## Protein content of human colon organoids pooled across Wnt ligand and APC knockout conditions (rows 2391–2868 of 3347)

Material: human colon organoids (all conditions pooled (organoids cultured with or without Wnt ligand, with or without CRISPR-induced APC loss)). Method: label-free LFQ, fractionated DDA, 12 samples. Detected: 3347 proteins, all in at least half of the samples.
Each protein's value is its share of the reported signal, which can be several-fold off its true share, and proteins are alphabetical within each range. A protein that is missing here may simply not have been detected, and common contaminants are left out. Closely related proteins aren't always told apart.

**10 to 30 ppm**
L-aminoadipate-semialdehyde dehydrogenase-phosphopantetheinyl transferase (AASDHPPT); Lysophosphatidylserine lipase ABHD12 (ABHD12); Acyl-CoA-binding domain-containing protein 5 (ACBD5); Acyl-coenzyme A thioesterase 1 (ACOT1); Acyl-coenzyme A thioesterase 11 (ACOT11); Acyl-coenzyme A thioesterase 13 (ACOT13); Acyl-coenzyme A thioesterase 8 (ACOT8); Disintegrin and metalloproteinase domain-containing protein 9 (ADAM9); Alcohol dehydrogenase 1C (ADH1C/ADH1A); ADP-dependent glucokinase (ADPGK); Arf-GAP domain and FG repeat-containing protein 1 (AGFG1); Protein argonaute-2 (AGO2); Aryl hydrocarbon receptor (AHR); Ferroptosis suppressor protein 1 (AIFM2); RAC-alpha serine/threonine-protein kinase (AKT1); Succinate-semialdehyde dehydrogenase, mitochondrial (ALDH5A1); Alpha-1,3/1,6-mannosyltransferase ALG2 (ALG2); Dolichyl-phosphate beta-glucosyltransferase (ALG5); Anaphase-promoting complex subunit 5 (ANAPC5); Ankyrin repeat domain-containing protein 22 (ANKRD22); Ankyrin repeat and SAM domain-containing protein 1A (ANKS1A); Apoptotic protease-activating factor 1 (APAF1); MICOS complex subunit MIC26 (APOO); Rho GTPase-activating protein 17 (ARHGAP17); Rho guanine nucleotide exchange factor 5 (ARHGEF5); Armadillo repeat-containing protein 10 (ARMC10); Armadillo-like helical domain-containing protein 3 (ARMH3); Arylsulfatase A (ARSA); Activating signal cointegrator 1 complex subunit 2 (ASCC2).
Autophagy protein 5 (ATG5); Atlastin-2 (ATL2); ATP synthase F(0) complex subunit k, mitochondrial (ATP5MK); V-type proton ATPase subunit D (ATP6V1D); cDNA FLJ56828, highly similar to Adapter-relatedprotein complex 1 beta-1 subunit (B4DS79); BRISC and BRCA1-A complex member 2 (BABAM2); 2-oxoisovalerate dehydrogenase subunit beta, mitochondrial (BCKDHB); Breakpoint cluster region protein (BCR); Mitochondrial chaperone BCS1 (BCS1L); Bromodomain-containing protein 4 (BRD4); Bystin (BYSL); Chromobox protein homolog 3 (CBX3); Cyclin-K (CCNK); CD109 antigen (CD109); CD276 antigen (CD276); Parafibromin (CDC73); Cadherin-3 (CDH3); CDP-diacylglycerol--inositol 3-phosphatidyltransferase (CDIPT); Protein CDV3 homolog (CDV3); Centrosomal protein of 170 kDa protein B (CEP170B); Chromodomain-helicase-DNA-binding protein 1-like (CHD1L); Chromodomain-helicase-DNA-binding protein 8 (CHD8); Chitinase domain-containing protein 1 (CHID1); Charged multivesicular body protein 2a (CHMP2A); Charged multivesicular body protein 3 (CHMP3); Inhibitor of nuclear factor kappa-B kinase subunit alpha (CHUK); CDGSH iron-sulfur domain-containing protein 2 (CISD2); Citron Rho-interacting kinase (CIT); Mitochondrial disaggregase (CLPB).
ATP-dependent Clp protease proteolytic subunit, mitochondrial (CLPP); CCR4-NOT transcription complex subunit 10 (CNOT10); Conserved oligomeric Golgi complex subunit 8 (COG8); COP9 signalosome complex subunit 7a (COPS7A); Ubiquinone biosynthesis monooxygenase COQ6, mitochondrial (COQ6); Atypical kinase COQ8A, mitochondrial (COQ8A); Ubiquinone biosynthesis protein COQ9, mitochondrial (COQ9); Cleavage and polyadenylation specificity factor subunit 2 (CPSF2); CREB-binding protein (CREBBP); Tyrosine-protein kinase CSK (CSK); Casein kinase I isoform delta (CSNK1D); Casein kinase II subunit alpha' (CSNK2A2); Cleavage stimulation factor subunit 1 (CSTF1); Cathepsin S (CTSS); Protein CASP (CUX1); NADH-cytochrome b5 reductase 1 (CYB5R1); Cytochrome b (CYTB); Lipoamide acyltransferase component of branched-chain alpha-keto acid dehydrogenase complex, mitochondrial (DBT); Deoxycytidylate deaminase (DCTD); DCN1-like protein 1 (DCUN1D1); Protein DDI1 homolog 2 (DDI2); Probable ATP-dependent RNA helicase DDX20 (DDX20); Density-regulated protein (DENR); Diacylglycerol O-acyltransferase 1 (DGAT1); D-glutamate cyclase, mitochondrial (DGLUCY); Dihydrofolate reductase (DHFR); Dihydroorotate dehydrogenase (quinone), mitochondrial (DHODH); Dehydrogenase/reductase SDR family member 1 (DHRS1); Putative pre-mRNA-splicing factor ATP-dependent RNA helicase DHX32 (DHX32).
ATP-dependent DNA/RNA helicase DHX36 (DHX36); Diablo IAP-binding mitochondrial protein (DIABLO); Death-inducer obliterator 1 (DIDO1); DIS3-like exonuclease 2 (DIS3L2); glutaminase (DKFZp686O15119); DnaJ homolog subfamily C member 2 (DNAJC2); Dipeptidyl peptidase 2 (DPP7); D-aminoacyl-tRNA deacylase 1 (DTD1); Dual specificity protein phosphatase 3 (DUSP3); Enhancer of mRNA-decapping protein 3 (EDC3); Etoposide-induced protein 2.4 homolog (EI24); Elongin-C (ELOC); Elongator complex protein 2 (ELP2); Elongator complex protein 3 (ELP3); ER membrane protein complex subunit 2 (EMC2); Protein enabled homolog (ENAH); E1A-binding protein p400 (EP400); Ectopic P granules protein 5 homolog (EPG5); Bifunctional epoxide hydrolase 2 (EPHX2); Erbin (ERBIN); DNA excision repair protein ERCC-6-like (ERCC6L); Enhancer of rudimentary homolog (ERH); Erlin-1 (ERLIN1); Exocyst complex component 1 (EXOC1); Exosome complex component 10 (EXOSC10); Exosome complex component RRP41 (EXOSC4); Acyl-CoA 6-desaturase (FADS2); Fanconi anemia group D2 protein (FANCD2); FAST kinase domain-containing protein 1, mitochondrial (FASTKD1).
F-box only protein 22 (FBXO22); IgGFc-binding protein (FCGBP); Pre-mRNA 3'-end-processing factor FIP1 (FIP1L1); Fragile X messenger ribonucleoprotein 1 (FMR1); Ketosamine-3-kinase (FN3KRP); Formin-binding protein 4 (FNBP4); Protein farnesyltransferase/geranylgeranyltransferase type-1 subunit alpha (FNTA); Gamma-aminobutyric acid receptor-associated protein (GABARAP); Galactokinase (GALK1); N-acetylgalactosamine kinase (GALK2); Polypeptide N-acetylgalactosaminyltransferase 4 (GALNT4); Transcriptional repressor p66-alpha (GATAD2A); GDP-D-glucose phosphorylase 1 (GDPGP1); Ribosome-releasing factor 2, mitochondrial (GFM2); Ganglioside GM2 activator (GM2A); GMP reductase 2 (GMPR2); Guanine nucleotide-binding protein G(s) subunit alpha isoforms short (GNAS); Guanine nucleotide-binding protein-like 3 (GNL3); Golgin subfamily A member 5 (GOLGA5); Protein GOLM2 (GOLM2); Vesicle transport protein GOT1B (GOLT1B); Golgi SNAP receptor complex member 1 (GOSR1); Glutamate-rich WD repeat-containing protein 1 (GRWD1); Gasdermin-B (GSDMB); General transcription factor 3C polypeptide 3 (GTF3C3); GTP-binding protein 4 (GTPBP4); Histone H1.0 (H1-0); Hydroxyacylglutathione hydrolase, mitochondrial (HAGH); Haloacid dehalogenase-like hydrolase domain-containing protein 2 (HDHD2).
Epididymis luminal protein 109 (HEL-109); Probable E3 ubiquitin-protein ligase HERC1 (HERC1); Heterogeneous nuclear ribonucleoprotein H3 (HNRNPH3); Protein Hook homolog 2 (HOOK2); Hippocalcin-like protein 1 (HPCAL1/HPCA/NCALD); BLOC-2 complex member HPS6 (HPS6); Serine protease HTRA2, mitochondrial (HTRA2); Iron-sulfur cluster assembly factor IBA57, mitochondrial (IBA57); Protein Red (IK); Integrin-linked kinase-associated serine/threonine phosphatase 2C (ILKAP); Integrator complex subunit 3 (INTS3); Interferon regulatory factor 2-binding protein 1 (IRF2BP1); Isochorismatase domain-containing protein 2 (ISOC2); E3 ubiquitin-protein ligase Itchy homolog (ITCH); Inositol-tetrakisphosphate 1-kinase (ITPK1); Inositol 1,4,5-trisphosphate-gated calcium channel ITPR2 (ITPR2); Protein ITPRID2 (ITPRID2); Intersectin-1 (ITSN1); KN motif and ankyrin repeat domain-containing protein 1 (KANK1); Lysine-specific demethylase 5C (KDM5C); Alpha-ketoglutarate dehydrogenase component 4 (KGD4); KIAA0415 gene product (KIAA0415); Kinase D-interacting substrate of 220 kDa (KIDINS220); Kinesin-like protein KIF11 (KIF11); Kinesin-like protein KIF21A (KIF21A); Kinesin light chain 2 (KLC2); Importin subunit alpha-5 (KPNA1); Importin subunit alpha-3 (KPNA4); Glutathione S-transferase LANCL1 (LANCL1).
La-related protein 4 (LARP4); La-related protein 7 (LARP7); Legumain (LGMN); Luc7-like protein 3 (LUC7L3); Metastasis-associated in colon cancer protein 1 (MACC1); Melanoma-associated antigen D2 (MAGED2); m-AAA protease-interacting protein 1, mitochondrial (MAIP1); Lysosomal alpha-mannosidase (MAN2B1); Dual specificity mitogen-activated protein kinase kinase 6 (MAP2K6); Methionine--tRNA ligase, mitochondrial (MARS2); Mini-chromosome maintenance complex-binding protein (MCMBP); Mediator of RNA polymerase II transcription subunit 1 (MED1); 7SK snRNA methylphosphate capping enzyme (MEPCE); eEF1A lysine and N-terminal methyltransferase (METTL13); Alpha-1,6-mannosylglycoprotein 6-beta-N-acetylglucosaminyltransferase A (MGAT5); Melanoma inhibitory activity protein 2 (MIA2); [F-actin]-monooxygenase MICAL2 (MICAL2); MICOS complex subunit MIC13 (MICOS13); Corrinoid adenosyltransferase MMAB (MMAB); ER membrane protein complex subunit 5 (MMGT1); Large ribosomal subunit protein uL10m (MRPL10); Large ribosomal subunit protein uL11m (MRPL11); Large ribosomal subunit protein bL17m (MRPL17); Large ribosomal subunit protein uL22m (MRPL22); Large ribosomal subunit protein bL27m (MRPL27); Large ribosomal subunit protein mL41 (MRPL41); Large ribosomal subunit protein mL43 (MRPL43); Large ribosomal subunit protein uL29m (MRPL47); Large ribosomal subunit protein mL48 (MRPL48).
Large ribosomal subunit protein mL49 (MRPL49); Large ribosomal subunit protein mL50 (MRPL50); Small ribosomal subunit protein uS10m (MRPS10); Large ribosomal subunit protein mL66 (MRPS18A); Small ribosomal subunit protein mS40 (MRPS18B); Large ribosomal subunit protein mL65 (MRPS30); Small ribosomal subunit protein mS31 (MRPS31); Small ribosomal subunit protein uS5m (MRPS5); Mitochondrial carrier homolog 1 (MTCH1); Myotubularin-related protein 10 (MTMR10); Mevalonate kinase (MVK); Unconventional myosin-IXb (MYO9B); N-alpha-acetyltransferase 10 (NAA10/NAA11); Condensin complex subunit 2 (NCAPH); Nuclear receptor corepressor 1 (NCOR1); Protein NDRG3 (NDRG3); NADH dehydrogenase [ubiquinone] iron-sulfur protein 5 (NDUFS5); NADH dehydrogenase [ubiquinone] iron-sulfur protein 7, mitochondrial (NDUFS7); Nectin-2 (NECTIN2); Negative elongation factor A (NELFA); NIF3-like protein 1 (NIF3L1); Protein NipSnap homolog 3A (NIPSNAP3A); Nitric oxide-associated protein 1 (NOA1); RNA-binding protein NOB1 (NOB1); Nucleolar complex protein 2 homolog (NOC2L); Polynucleotide 5'-hydroxyl-kinase NOL9 (NOL9); Nucleolar and coiled-body phosphoprotein 1 (NOLC1); Nucleolar protein 56 (NOP56); Nucleolar protein 58 (NOP58).
Nucleolar protein 9 (NOP9); Neuroplastin (NPTN); U8 snoRNA-decapping enzyme (NUDT16); FMR1-interacting protein NUFIP2 (NUFIP2); Nucleoporin Nup37 (NUP37); Nucleoporin Nup43 (NUP43); Nuclear pore complex protein Nup85 (NUP85); Origin recognition complex subunit 3 (ORC3); Oxysterol-binding protein-related protein 8 (OSBPL8); tRNA N6-adenosine threonylcarbamoyltransferase (OSGEP); Osteoclast-stimulating factor 1 (OSTF1); Poly(A)-specific ribonuclease PARN (PARN); Alpha-parvin (PARVA); Protein PAXX (PAXX); PCI domain-containing protein 2 (PCID2); Prenylcysteine oxidase 1-like (PCYOX1L); Choline-phosphate cytidylyltransferase A (PCYT1A/PCYT1B); 28 kDa heat- and acid-stable phosphoprotein (PDAP1); Programmed cell death protein 5 (PDCD5); Myomegalin (PDE4DIP); Pyruvate dehydrogenase protein X component, mitochondrial (PDHX); Pyruvate dehydrogenase phosphatase regulatory subunit, mitochondrial (PDPR); Peroxisomal biogenesis factor 19 (PEX19/DCAF8); Prefoldin subunit 5 (PFDN5); 6-phosphofructo-2-kinase/fructose-2,6-bisphosphatase 2 (PFKFB2); Glycerol-3-phosphate phosphatase (PGP); Piezo-type mechanosensitive ion channel component 1 (PIEZO1); GPI ethanolamine phosphate transferase 3, catalytic subunit (PIGO); Phosphatidylinositol 3-kinase catalytic subunit type 3 (PIK3C3).
Phosphatidylinositol 5-phosphate 4-kinase type-2 gamma (PIP4K2C); Pirin (PIR); Putative phospholipase B-like 2 (PLBD2); 5'-3' exonuclease PLD3 (PLD3); Phospholipid phosphatase 2 (PLPP2); Phosphomevalonate kinase (PMVK); Patatin-like phospholipase domain-containing protein 4 (PNPLA4); Protein POF1B (POF1B); DNA polymerase epsilon catalytic subunit A (POLE); DNA-directed RNA polymerase III subunit RPC2 (POLR3B); Liprin-beta-2 (PPFIBP2); Peptidyl-prolyl cis-trans isomerase C (PPIC); Inositol hexakisphosphate and diphosphoinositol-pentakisphosphate kinase 2 (PPIP5K2); Protein phosphatase 1 regulatory subunit 21 (PPP1R21); Protein phosphatase inhibitor 2 family member B (PPP1R2B/PPP1R2); Nuclear inhibitor of protein phosphatase 1 (PPP1R8); Serine/threonine-protein phosphatase 2A 65 kDa regulatory subunit A beta isoform (PPP2R1B); Serine/threonine-protein phosphatase 4 regulatory subunit 1 (PPP4R1); Serine/threonine-protein phosphatase 6 catalytic subunit (PPP6C); Palmitoyl-protein thioesterase 1 (PPT1); Peptidylprolyl isomerase domain and WD repeat-containing protein 1 (PPWD1); Inactive tyrosine-protein kinase PRAG1 (PRAG1); Guanine nucleotide-exchange factor SEC12 (PREB); Serine/threonine-protein kinase PRP4 homolog (PRP4K); U4/U6 small nuclear ribonucleoprotein Prp3 (PRPF3); U4/U6 small nuclear ribonucleoprotein Prp31 (PRPF31); Prosaposin (PSAP); Proteasome subunit beta type-9 (PSMB9); Tyrosine-protein phosphatase non-receptor type 12 (PTPN12).
Receptor-type tyrosine-protein phosphatase alpha (PTPRA); Pseudouridylate synthase 1 homolog (PUS1); Pyrroline-5-carboxylate reductase 3 (PYCR3); Transcriptional regulator QRICH1 (QRICH1); Sulfhydryl oxidase 2 (QSOX2); Queuine tRNA-ribosyltransferase catalytic subunit 1 (QTRT1); Ras-related protein Rab-35 (RAB35); Ras-related protein Rab-3D (RAB3D); Ras-related protein Rab-4A (RAB4A); Ras-related protein Rap-2c (RAP2C/RAP2A); RasGAP-activating-like protein 1 (RASAL1); Retinoblastoma-associated protein (RB1); RNA-binding protein 27 (RBM27); RNA-binding protein 33 (RBM33); Receptor expression-enhancing protein 6 (REEP6); Replication factor C subunit 1 (RFC1); Replication factor C subunit 5 (RFC5); Rho-related GTP-binding protein RhoG (RHOG); Chaperone Ric-8A (RIC8A); Rapamycin-insensitive companion of mTOR (RICTOR); Protein XRP2 (RP2); Ribulose-phosphate 3-epimerase (RPE); Ribonuclease P protein subunit p30 (RPP30); Regulatory-associated protein of mTOR (RPTOR); Ribosomal RNA processing protein 1 homolog B (RRP1B); Ribosomal L1 domain-containing protein 1 (RSL1D1); SAP domain-containing ribonucleoprotein (SARNP); Sec1 family domain-containing protein 2 (SCFD2); SCY1-like protein 2 (SCYL2).
SEC14-like protein 2 (SEC14L2); Selenoprotein H (SELENOH); Adapter SH3BGRL (SH3BGRL); SH3 domain-binding protein 4 (SH3BP4); Endophilin-B1 (SH3GLB1); Sedoheptulokinase (SHPK); Solute carrier family 12 member 9 (SLC12A9); Monocarboxylate transporter 1 (SLC16A1); Monocarboxylate transporter 4 (SLC16A3); Electrogenic aspartate/glutamate antiporter SLC25A12, mitochondrial (SLC25A12); Mitochondrial glutamate carrier 1 (SLC25A22); Solute carrier family 2, facilitated glucose transporter member 1 (SLC2A1); Zinc transporter 7 (SLC30A7); Choline transporter-like protein 2 (SLC44A2); Choline transporter-like protein 4 (SLC44A4); Sodium bicarbonate cotransporter 3 (SLC4A7); WD40 repeat-containing protein SMU1 (SMU1); U5 small nuclear ribonucleoprotein 40 kDa protein (SNRNP40); NHP2-like protein 1 (SNU13); SPATS2-like protein (SPATS2L); Mitochondrial inner membrane m-AAA protease component paraplegin (SPG7); Proto-oncogene tyrosine-protein kinase Src (SRC); Splicing regulatory glutamic acid and lysine rich protein 1 (SREK1); Signal recognition particle 9 kDa protein (SRP9); START domain-containing protein 10 (STARD10); Serine/threonine-protein kinase 24 (STK24); Striatin-interacting protein 1 (STRIP1); Striatin-3 (STRN3); E3 ubiquitin-protein ligase CHIP (STUB1).
Small ubiquitin-related modifier 1 (SUMO1); Small ubiquitin-related modifier 2 (SUMO2/SUMO4/SUMO3); Transcription elongation factor SPT6 (SUPT6H); E3 ubiquitin-protein ligase synoviolin (SYVN1); Phosphatidate cytidylyltransferase, mitochondrial (TAMM41); TBC1 domain family member 10B (TBC1D10B); TBC1 domain family member 8B (TBC1D8B); Tubulin-folding cofactor B (TBCB); Serine/threonine-protein kinase TBK1 (TBK1); Ribosome quality control complex subunit TCF25 (TCF25); Telomerase protein component 1 (TEP1); Testis-expressed protein 10 (TEX10); Transforming growth factor-beta-induced protein ig-h3 (TGFBI); tRNA (guanine(6)-N(2))-methyltransferase THUMP3 (THUMPD3); TIP41-like protein (TIPRL); Transmembrane emp24 domain-containing protein 5 (TMED5); Transmembrane protein 106B (TMEM106B); Transmembrane protein 11, mitochondrial (TMEM11); Transmembrane protein 245 (TMEM245); Transmembrane protein 45B (TMEM45B); Transmembrane protein 70, mitochondrial (TMEM70); TOM1-like protein 2 (TOM1L2); Torsin-4A (TOR4A); Quinone oxidoreductase PIG3 (TP53I3); EKC/KEOPS complex subunit TP53RK (TP53RK); Translationally-controlled tumor protein (TPT1); Trafficking protein particle complex subunit 10 (TRAPPC10); Trafficking protein particle complex subunit 3 (TRAPPC3); E3 ubiquitin-protein ligase TRIM56 (TRIM56).
Tuberin (TSC2); Translocator protein (TSPO); Tetratricopeptide repeat protein 1 (TTC1); Thioredoxin, mitochondrial (TXN2); Ubiquitin-like modifier-activating enzyme 7 (UBA7); Ubiquitin-associated protein 2 (UBAP2); Ubiquilin-2 (UBQLN2); UDP-glucuronosyltransferase 1A1 (UGT1A1); E3 ubiquitin-protein ligase UHRF1 (UHRF1); Protein unc-119 homolog B (UNC119B); Protein unc-13 homolog B (UNC13B); Uroporphyrinogen decarboxylase (UROD); Ubiquitin carboxyl-terminal hydrolase 34 (USP34); Ubiquitin carboxyl-terminal hydrolase 40 (USP40); Prefoldin subunit 3 (VBP1); Vacuolar protein sorting-associated protein 11 homolog (VPS11); Vacuolar protein-sorting-associated protein 25 (VPS25); Vacuolar protein sorting-associated protein 37B (VPS37B); Actin nucleation-promoting factor WASL (WASL); WW domain-binding protein 11 (WBP11); WD repeat-containing protein 26 (WDR26); WD repeat-containing protein 7 (WDR7); Serine/threonine-protein kinase WNK2 (WNK2); Xaa-Pro aminopeptidase 3 (XPNPEP3); DNA repair protein XRCC1 (XRCC1); Y-box-binding protein 3 (YBX3); YTH domain-containing family protein 2 (YTHDF2); Zinc finger CCCH domain-containing protein 15 (ZC3H15).

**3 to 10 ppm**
4-aminobutyrate aminotransferase, mitochondrial (ABAT); Arf-GAP with coiled-coil, ANK repeat and PH domain-containing protein 2 (ACAP2); Methylmalonate-semialdehyde/malonate-semialdehyde dehydrogenase [acylating], mitochondrial (ALDH6A1); Anaphase-promoting complex subunit 4 (ANAPC4); AP-3 complex subunit sigma-1 (AP3S1); Rho GTPase-activating protein 12 (ARHGAP12); Autophagy-related protein 2 homolog A (ATG2A); Attractin (ATRN); Poly [ADP-ribose] polymerase (B4E2S2); Cysteine and histidine-rich domain-containing protein 1 (CHORDC1); Cap-specific mRNA (nucleoside-2'-O-)-methyltransferase 1 (CMTR1); COMM domain-containing protein 9 (COMMD9); Ephrin-B1 (EFNB1); EH domain-binding protein 1-like protein 1 (EHBP1L1); Eukaryotic translation initiation factor 2D (EIF2D); Endosome/lysosome-associated apoptosis and autophagy regulator 1 (ELAPOR1); Mammalian ependymin-related protein 1 (EPDR1); Protein FAM234A (FAM234A); Beta-galactosidase-1-like protein 2 (GLB1L2).
D-glucuronyl C5-epimerase (GLCE); Glomulin (GLMN); Maleylacetoacetate isomerase (GSTZ1); General transcription factor 3C polypeptide 4 (GTF3C4); HIG1 domain family member 2A, mitochondrial (HIGD2A); Heterogeneous nuclear ribonucleoprotein H2 (HNRNPH2); Hsp70-binding protein 1 (HSPBP1); Ribosomal biogenesis protein LAS1L (LAS1L); Leucine zipper protein 1 (LUZP1); Major facilitator superfamily domain-containing protein 10 (MFSD10); DNA mismatch repair protein Mlh1 (MLH1); Myocardin-related transcription factor B (MRTFB); Phosphatidylinositol-3-phosphate phosphatase MTMR1 (MTMR1); Mucin 4, cell surface associated (MUC4); ATP-dependent (S)-NAD(P)H-hydrate dehydratase (NAXD); Condensin-2 complex subunit D3 (NCAPD3); Nuclear receptor corepressor 2 (NCOR2); NADH dehydrogenase [ubiquinone] 1 alpha subcomplex subunit 7 (NDUFA7); 5'-nucleotidase domain-containing protein 3 (NT5DC3).
Nuclear pore complex protein Nup50 (NUP50); Pescadillo homolog (PES1); Phosphatidylinositol 4-kinase type 2-alpha (PI4K2A); Phosphatidylinositol 3-kinase regulatory subunit alpha (PIK3R1); RNA-binding protein PNO1 (PNO1); GDP-fucose protein O-fucosyltransferase 1 (POFUT1); Peptidyl-prolyl cis-trans isomerase H (PPIH); Prolyl endopeptidase-like (PREPL); Protein kinase C delta type (PRKCD); Prostasin (PRSS8); Prostaglandin reductase 2 (PTGR2); Tyrosine-protein phosphatase non-receptor type 1 (PTPN1); RNA-binding protein 42 (RBM42); RalBP1-associated Eps domain-containing protein 1 (REPS1); Regulator of microtubule dynamics protein 3 (RMDN3); Protein S100-A16 (S100A16); Selenocysteine lyase (SCLY); Serine dehydratase-like (SDSL); Protein sel-1 homolog 3 (SEL1L3).
Splicing factor 3B subunit 4 (SF3B4); Spermatogenesis-associated protein 20 (SPATA20); Serine racemase (SRR); Signal transducer and activator of transcription 5B (STAT5B); Syntaxin-binding protein 1 (STXBP1); Antigen peptide transporter 1 (TAP1); Transcription factor A, mitochondrial (TFAM); Delta(14)-sterol reductase TM7SF2 (TM7SF2); Bax inhibitor 1 (TMBIM6); Target of Myb1 membrane trafficking protein (TOM1); Torsin-1A-interacting protein 2 (TOR1AIP2); Gamma-tubulin complex component 6 (TUBGCP6); UDP-glucose:glycoprotein glucosyltransferase 2 (UGGT2); WD repeat-containing protein 13 (WDR13); Transcriptional coactivator YAP1 (YAP1); ATP-dependent zinc metalloprotease YME1L1 (YME1L1).